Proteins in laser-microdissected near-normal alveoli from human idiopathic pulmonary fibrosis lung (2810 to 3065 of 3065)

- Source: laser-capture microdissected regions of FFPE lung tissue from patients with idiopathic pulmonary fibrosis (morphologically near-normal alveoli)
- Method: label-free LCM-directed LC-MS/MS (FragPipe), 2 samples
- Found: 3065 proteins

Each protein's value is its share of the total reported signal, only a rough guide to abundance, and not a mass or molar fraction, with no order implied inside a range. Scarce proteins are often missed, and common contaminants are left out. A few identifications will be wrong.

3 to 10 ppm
- AAK1
- ABCC1
- ABCF2
- ACOX1
- ADA
- AGPAT1
- AHR
- AHSP
- AMDHD2
- ANKRD17
- ARFGEF1
- ARFGEF2
- ARID1A
- ARMC8
- ARMT1
- ARSA
- ARSB
- ASPA
- ATG5
- ATP2B1
- BPHL
- BTK
- BTN3A3
- BUD31
- BZW2
- C1QA
- C8B
- CAPN5
- CASKIN2
- CASP6
- CC2D1B
- CCDC88A
- CDC73
- CLPB
- COPZ2
- CPNE2
- CPSF1
- CRTAP
- CUL2
- CYP2S1
- DCAF1
- DEF6
- DENND4C
- DGKA
- DHRS7B
- DHX30
- DIDO1
- DPCD
- EIF1AY
- EIF2AK2
- EIF2B4
- EIF2B5
- EPM2AIP1
- EXOC8
- FHIP2A
- FHL3
- FIP1L1
- FNTA
- FOXK1
- FTO
- G3BP2
- GBA1
- GBF1
- GMIP
- GOLIM4
- GOLPH3
- GSK3A
- GUCY1A1
- HDHD5
- HEATR3
- HLA-H
- HMBS
- HMG20A
- HNRNPLL
- HTT
- ISG15
- ISLR
- ITGA7
- ITGAL
- LAMP3
- LBP
- LDLRAP1
- LIMS2
- LLGL1
- LRRC40
- LRSAM1
- MAGED2
- MAGI3
- MAP1A
- MAPK13
- MCEE
- METTL26
- METTL3
- MMAA
- MPP1
- MRPL1
- MRPL14
- MRPL4
- MRPL46
- MRRF
- MSH2
- MTOR
- NAE1
- NAT10
- NCK2
- NFU1
- NIF3L1
- NOSIP
- NSDHL
- NT5E
- NUBP1
- NUP188
- NUP98
- NXN
- OGFR
- OS9
- OSBPL8
- PARP10
- PC
- PELO
- PGM2L1
- PGP
- PLBD1
- PLBD2
- PLCB3
- PNPO
- POFUT1
- POLR1C
- PPP1R21
- PPP6R2
- PREX1
- PRMT1
- PRP4K
- PRSS23
- PTBP3
- PZP
- RAB3GAP1
- RAB43
- RAB4A
- RABL6
- RASAL3
- RBM47
- REPS2
- RFC3
- RIC8A
- RMDN1
- RNASE4
- SARS2
- SART1
- SCO2
- SEH1L
- SH3PXD2A
- SHBG
- SIPA1L3
- SLC12A9
- SLC27A4
- SNX17
- SREK1
- SRSF4
- SULT2B1
- SYNE2
- TBCD
- TBCE
- TIMM50
- TJP3
- TMED7
- TP53BP2
- TRIM2
- TRIO
- TRIP12
- TTLL12
- TUBGCP2
- TXNIP
- UAP1
- UBAC1
- UQCR10
- USP10
- USP19
- USP47
- VAV2
- VCPIP1
- VIPAS39
- VPS28
- VPS33A
- VPS37B
- VPS52
- XRN2
- ZC3H4
- ZNF638

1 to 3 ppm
- ACSL3
- AGAP3
- ATE1
- BLOC1S6
- BMP2K
- COMMD1
- COPS7B
- CWC15
- DAPK1
- DDX18
- DICER1
- DIS3L2
- DMD
- DNAJA3
- EDC3
- ERBB2
- ERBIN
- F8A1
- GATM
- GCDH
- GOLGA4
- GPRIN3
- H3C15
- HDDC3
- HEATR5B
- IFT172
- IPO7
- KCMF1
- KDM1A
- MAP2K4
- MMS19
- MON2
- NBAS
- NOL3
- NUDT16
- NUP205
- NXF1
- PADI2
- PBRM1
- PCDHGC3
- PDP1
- PI4K2A
- PPP4R3A
- PYGM
- RAD23A
- RHBDF1
- SERPINA7
- STIM2
- STX16
- TBC1D4
- TEP1
- TJAP1
- TOMM34
- TRAPPC6B
- TRIM56
- TTC7B
- VPS18
- VPS41
- VPS50
- WDR81
- YARS2
- ZFYVE16

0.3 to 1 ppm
- AKAP8
- DMXL2
- HAAO
- NMNAT1
- NUP50